== Thiol:disulfide interchange protein DsbC (dsbC) in Escherichia coli [P0AEG6] ==

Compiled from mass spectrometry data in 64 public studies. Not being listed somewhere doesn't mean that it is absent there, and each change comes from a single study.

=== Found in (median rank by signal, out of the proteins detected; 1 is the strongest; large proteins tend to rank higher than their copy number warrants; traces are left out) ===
cultured cells (Escherichia coli with Escherichia phage hildybeyeler) | #510 of 2400 (1 study)
cultured cells (Escherichia coli with Escherichia virus T7) | #610 of 2700 (1 study)
cultured cells | #680 of 1800 (55 studies, middle half 520 to 840)
biofilm | #760 of 2100 (2 studies, 640 to 890)
cultured cells (Escherichia coli with Eggerthella lenta) | #880 of 1300 (1 study)
SNU-C5 cells (Homo sapiens with Escherichia coli) | #6100 of 9100 (1 study)

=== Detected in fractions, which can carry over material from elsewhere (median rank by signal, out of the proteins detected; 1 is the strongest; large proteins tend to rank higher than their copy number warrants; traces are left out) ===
cultured cells, cell surface | #87 of 700 (1 study)
cultured cells, extracellular vesicles | #150 of 580 (1 study)
cultured cells, insoluble fraction | #530 of 2100 (1 study)

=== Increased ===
90 min outgrowth vs stationary phase (0 min) [Escherichia coli K-12 cells growing in LB]: 2.8× (n=2)
EPEC-0 infection (2 h) vs uninfected [human SNU-C5 colorectal cancer cells]: 4.3× (n=2)
EPEC-1 infection (2 h) vs uninfected [human SNU-C5 colorectal cancer cells]: 21× (n=2)
EPEC-2 infection (2 h) vs uninfected [human SNU-C5 colorectal cancer cells]: 17× (n=2)
EPEC-1 TirAA infection (2 h) vs uninfected [human SNU-C5 colorectal cancer cells]: 24× (n=2)

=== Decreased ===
periplasmic hGH production (Hbp signal peptide) vs empty vector [Escherichia coli W3110 Δrha cells carrying a rhamnose-inducible expression vector, grown in LB]: quantified only in empty vector (n=3)
aerobic vs anaerobic growth, wild type [Escherichia coli K-12 MG1655 cells grown in MOPS glucose minimal medium]: 2.3× (n=3)

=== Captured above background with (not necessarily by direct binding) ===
probe A-PM-P2 10 µM vs DMSO [probe-labelled Escherichia coli K-12 cells, avidin pull-down]: 2.7× (n=4)
probe A-PM-P2 50 µM vs DMSO [probe-labelled Escherichia coli K-12 cells, avidin pull-down]: 7.3× (n=4)

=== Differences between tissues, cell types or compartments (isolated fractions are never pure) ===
outer membrane vesicles vs parent whole bacteria [Escherichia coli cultured cells]: 2.1× higher (n=3)